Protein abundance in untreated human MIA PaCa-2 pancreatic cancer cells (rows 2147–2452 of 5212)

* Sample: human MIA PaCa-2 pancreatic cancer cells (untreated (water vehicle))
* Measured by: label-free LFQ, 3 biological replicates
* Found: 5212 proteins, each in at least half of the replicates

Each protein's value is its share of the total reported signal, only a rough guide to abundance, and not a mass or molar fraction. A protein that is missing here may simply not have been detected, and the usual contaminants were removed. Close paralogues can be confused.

rank,gene,accession,amount (ppm)
2147,CHMP2A,O43633,70
2148,DNAAF5,Q86Y56,70
2149,TXLNG,Q9NUQ3,70
2150,ANKRD28,O15084,70
2151,EGLN1,Q9GZT9,70
2152,NT5C2,P49902,70
2153,GEMIN4,P57678,70
2154,HSDL2,Q6YN16,70
2155,BLM,P54132,69
2156,DYNC2LI1,Q8TCX1,69
2157,MVD,P53602,69
2158,OGFR,Q9NZT2,69
2159,NOP53,Q9NZM5,69
2160,NOC3L,Q8WTT2,69
2161,AKT1,P31749,69
2162,SLC29A1,Q99808,69
2163,ALDH6A1,Q02252,69
2164,WIZ,O95785,69
2165,HNRNPLL,Q8WVV9,69
2166,RHOG,P84095,69
2167,RRP8,O43159,69
2168,NIF3L1,Q9GZT8,69
2169,POLR1A,O95602,69
2170,DERA,Q9Y315,69
2171,XAB2,Q9HCS7,69
2172,PHLDB2,Q86SQ0,69
2173,ROCK2,O75116,68
2174,ARL8A,Q96BM9,68
2175,OXSR1,O95747,68
2176,TPX2,Q9ULW0,68
2177,AGPAT5,Q9NUQ2,68
2178,TRMT6,Q9UJA5,68
2179,MRPS16,Q9Y3D3,68
2180,SON,P18583,68
2181,GNG5,P63218,68
2182,COPS7B,Q9H9Q2,68
2183,CASP4,P49662,68
2184,PDE12,Q6L8Q7,68
2185,SMAP2,Q8WU79,68
2186,IST1,P53990,68
2187,OGA,O60502,68
2188,SERPINB8,P50452,67
2189,HUWE1,Q7Z6Z7,67
2190,NFIC,P08651,67
2191,MRPL41,Q8IXM3,67
2192,ROMO1,P60602,67
2193,UBE2O,Q9C0C9,67
2194,DDX27,Q96GQ7,67
2195,QRICH1,Q2TAL8,67
2196,EEF1AKMT4,P0DPD7,67
2197,NUP54,Q7Z3B4,67
2198,STUB1,Q9UNE7,67
2199,PPIE,Q9UNP9,67
2200,NDUFA5,Q16718,67
2201,GTF3C4,Q9UKN8,67
2202,POLR1G,O15446,67
2203,LRPAP1,P30533,67
2204,NOSIP,Q9Y314,67
2205,YTHDF1,Q9BYJ9,67
2206,AP1S1,P61966,67
2207,IRF3,Q14653,67
2208,CXorf38,Q8TB03,67
2209,PPP2R1B,P30154,67
2210,ADNP,Q9H2P0,66
2211,NGDN,Q8NEJ9,66
2212,ARFGAP2,Q8N6H7,66
2213,ANKHD1,Q8IWZ3,66
2214,IFIT3,O14879,66
2215,NCDN,Q9UBB6,66
2216,UBAP2,Q5T6F2,66
2217,BCAS2,O75934,66
2218,LRRC40,Q9H9A6,66
2219,MAK16,Q9BXY0,66
2220,PSME4,Q14997,66
2221,MRPL24,Q96A35,66
2222,CCAR1,Q8IX12,66
2223,COA4,Q9NYJ1,66
2224,DCTN6,O00399,66
2225,MT-CO2,P00403,66
2226,CSTF3,Q12996,66
2227,MRPL53,Q96EL3,66
2228,SNX1,Q13596,66
2229,LSM1,O15116,66
2230,IRGQ,Q8WZA9,66
2231,KIFBP,Q96EK5,66
2232,TPD52,P55327,66
2233,SEH1L,Q96EE3,65
2234,KIF4A,O95239,65
2235,SUPT6H,Q7KZ85,65
2236,THOC6,Q86W42,65
2237,NFU1,Q9UMS0,65
2238,PEX19,P40855,65
2239,NUFIP2,Q7Z417,65
2240,NUP85,Q9BW27,65
2241,UTP3,Q9NQZ2,65
2242,PUS1,Q9Y606,65
2243,HMOX2,P30519,65
2244,GIGYF2,Q6Y7W6,65
2245,DCUN1D1,Q96GG9,65
2246,GABARAPL2,P60520,65
2247,ATXN10,Q9UBB4,65
2248,FAM3C,Q92520,65
2249,MMGT1,Q8N4V1,65
2250,NUP37,Q8NFH4,65
2251,CTNNBL1,Q8WYA6,65
2252,ARIH1,Q9Y4X5,65
2253,LARS2,Q15031,65
2254,RABGGTB,P53611,65
2255,RRP7A,Q9Y3A4,65
2256,REPIN1,Q9BWE0,65
2257,EXOSC2,Q13868,65
2258,ZC3H14,Q6PJT7,65
2259,STK26,Q9P289,65
2260,EPHA2,P29317,65
2261,DDX49,Q9Y6V7,65
2262,KDM1A,O60341,65
2263,BCS1L,Q9Y276,65
2264,SEC63,Q9UGP8,65
2265,EXOSC8,Q96B26,65
2266,CDC5L,Q99459,65
2267,FASTKD2,Q9NYY8,65
2268,CMAS,Q8NFW8,64
2269,LPCAT1,Q8NF37,64
2270,DHX30,Q7L2E3,64
2271,FECH,P22830,64
2272,ENOPH1,Q9UHY7,64
2273,NADK2,Q4G0N4,64
2274,GSK3A,P49840,64
2275,MRPL50,Q8N5N7,64
2276,CFAP20,Q9Y6A4,64
2277,CHCHD4,Q8N4Q1,64
2278,NDUFS6,O75380,64
2279,CBX5,P45973,64
2280,MRPS27,Q92552,64
2281,ARFIP1,P53367,64
2282,RALA,P11233,64
2283,IDH3G,P51553,64
2284,ZC3H4,Q9UPT8,64
2285,SOX9,P48436,64
2286,HPDL,Q96IR7,64
2287,ARHGAP17,Q68EM7,64
2288,GON7,Q9BXV9,64
2289,SAP18,O00422,64
2290,NIPSNAP3A,Q9UFN0,64
2291,MRPS7,Q9Y2R9,64
2292,RNF40,O75150,63
2293,BNIP1,Q12981,63
2294,F2R,P25116,63
2295,ASPSCR1,Q9BZE9,63
2296,EXOSC10,Q01780,63
2297,FAF1,Q9UNN5,63
2298,SDAD1,Q9NVU7,63
2299,HTATSF1,O43719,63
2300,NUP160,Q12769,63
2301,AATF,Q9NY61,63
2302,THOC2,Q8NI27,63
2303,DAP3,P51398,63
2304,MRPS6,P82932,63
2305,ARHGEF1,Q92888,63
2306,TCAF1,Q9Y4C2,63
2307,GFUS,Q13630,63
2308,PGP,A6NDG6,63
2309,IMP3,Q9NV31,63
2310,MRPL28,Q13084,63
2311,GBF1,Q92538,63
2312,SNAP23,O00161,63
2313,COMMD5,Q9GZQ3,63
2314,UFC1,Q9Y3C8,63
2315,MAP7D1,Q3KQU3,63
2316,WWTR1,Q9GZV5,63
2317,MRPL11,Q9Y3B7,63
2318,EXOSC5,Q9NQT4,63
2319,MECP2,P51608,63
2320,CLASP1,Q7Z460,63
2321,CDC123,O75794,62
2322,NUP43,Q8NFH3,62
2323,TMED4,Q7Z7H5,62
2324,PREB,Q9HCU5,62
2325,LOXL2,Q9Y4K0,62
2326,QTRT1,Q9BXR0,62
2327,MRPL32,Q9BYC8,62
2328,NDUFB1,O75438,62
2329,CDC73,Q6P1J9,62
2330,GTPBP6,O43824,62
2331,HMBS,P08397,62
2332,MRPL42,Q9Y6G3,62
2333,EIF1AD,Q8N9N8,62
2334,KRAS,P01116,62
2335,MRPS26,Q9BYN8,62
2336,CSTF1,Q05048,62
2337,RABL6,Q3YEC7,62
2338,FLAD1,Q8NFF5,62
2339,NXF1,Q9UBU9,62
2340,PPP4R2,Q9NY27,62
2341,VPS11,Q9H270,62
2342,MRPS9,P82933,62
2343,LRWD1,Q9UFC0,62
2344,PPP6R3,Q5H9R7,62
2345,DRAP1,Q14919,62
2346,WIPF2,Q8TF74,62
2347,CHMP5,Q9NZZ3,62
2348,ERCC6L,Q2NKX8,61
2349,ACOT13,Q9NPJ3,61
2350,HEBP2,Q9Y5Z4,61
2351,KIF23,Q02241,61
2352,ACOX3,O15254,61
2353,CD109,Q6YHK3,61
2354,PIP4K2C,Q8TBX8,61
2355,GTF3C5,Q9Y5Q8,61
2356,ARPC1A,Q92747,61
2357,NEMF,O60524,61
2358,ARL1,P40616,61
2359,SLC30A1,Q9Y6M5,61
2360,PARP4,Q9UKK3,61
2361,TMEM214,Q6NUQ4,61
2362,CSK,P41240,61
2363,NSA2,O95478,61
2364,GPX8,Q8TED1,61
2365,MRPL57,Q9BQC6,61
2366,GPD1L,Q8N335,61
2367,PPIG,Q13427,61
2368,PRPF31,Q8WWY3,61
2369,FAHD1,Q6P587,61
2370,ELP3,Q9H9T3,61
2371,NEK9,Q8TD19,61
2372,LLPH,Q9BRT6,60
2373,NUP107,P57740,60
2374,HTRA2,O43464,60
2375,MT1E,P04732,60
2376,STAM2,O75886,60
2377,AIFM2,Q9BRQ8,60
2378,EED,O75530,60
2379,GTF2F1,P35269,60
2380,DPYD,Q12882,60
2381,MRPS25,P82663,60
2382,BCAR1,P56945,60
2383,CPSF7,Q8N684,60
2384,HECTD1,Q9ULT8,60
2385,PPP1R18,Q6NYC8,60
2386,PPIC,P45877,60
2387,SNX9,Q9Y5X1,60
2388,QTRT2,Q9H974,60
2389,PMFBP1,Q8TBY8,60
2390,RBM42,Q9BTD8,60
2391,DCTN3,O75935,60
2392,PIN4,Q9Y237,60
2393,IVD,P26440,60
2394,CPSF1,Q10570,60
2395,AQR,O60306,60
2396,SHC1,P29353,59
2397,SUMF2,Q8NBJ7,59
2398,ARPP19,P56211,59
2399,MVK,Q03426,59
2400,DEF6,Q9H4E7,59
2401,DCTD,P32321,59
2402,COMMD8,Q9NX08,59
2403,PIK3C2A,O00443,59
2404,GSTZ1,O43708,59
2405,PTPN12,Q05209,59
2406,SLC25A10,Q9UBX3,59
2407,DNAJA3,Q96EY1,59
2408,N4BP1,O75113,59
2409,USP11,P51784,59
2410,DHTKD1,Q96HY7,59
2411,ARHGAP5,Q13017,59
2412,SLC39A14,Q15043,59
2413,RPF1,Q9H9Y2,59
2414,EPB41L5,Q9HCM4,59
2415,MRPS24,Q96EL2,59
2416,NDE1,Q9NXR1,59
2417,HTATIP2,Q9BUP3,59
2418,PPP2R5E,Q16537,59
2419,UBL4A,P11441,59
2420,NOL7,Q9UMY1,59
2421,UNC45A,Q9H3U1,59
2422,CARD16/CASP1,Q5EG05,59
2423,EXOSC9,Q06265,59
2424,MBP,P02686,58
2425,TEX10,Q9NXF1,58
2426,NOL10,Q9BSC4,58
2427,MTX2,O75431,58
2428,NUP188,Q5SRE5,58
2429,YAP1,P46937,58
2430,GIT1,Q9Y2X7,58
2431,URB2,Q14146,58
2432,CLPTM1,O96005,58
2433,NUMB,P49757,58
2434,FTSJ3,Q8IY81,58
2435,ASL,P04424,58
2436,NDC80,O14777,58
2437,RTF2,Q9BY42,58
2438,AIP,O00170,58
2439,TACC3,Q9Y6A5,58
2440,CCNK,O75909,58
2441,MPHOSPH10,O00566,58
2442,CLPTM1L,Q96KA5,58
2443,ACSF2,Q96CM8,58
2444,MGMT,P16455,58
2445,CDK2,P24941,58
2446,QRSL1,Q9H0R6,58
2447,PRP4K,Q13523,58
2448,RAB3GAP1,Q15042,58
2449,KCMF1,Q9P0J7,57
2450,PPM1F,P49593,57
2451,FBXL18,Q96ME1,57
2452,RCC1L,Q96I51,57